Q810N5 – Uncharacterized protein C12orf60 homolog in Mus musculus

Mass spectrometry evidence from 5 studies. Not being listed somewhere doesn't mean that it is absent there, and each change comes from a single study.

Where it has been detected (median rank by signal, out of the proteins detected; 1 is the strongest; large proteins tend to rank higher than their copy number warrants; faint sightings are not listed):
• sperm	rank 2500 of 4600 (2 studies, 2300 to 2800)
• spinal cord stem cell cultures	rank 4100 of 7700 (1 study)
• testis	rank 3600 of 5500 (2 studies, 3600 to 3700)

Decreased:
• testes of adult mice; Mov10l1 conditional knockout vs littermate control: quantified only in Control (n=5)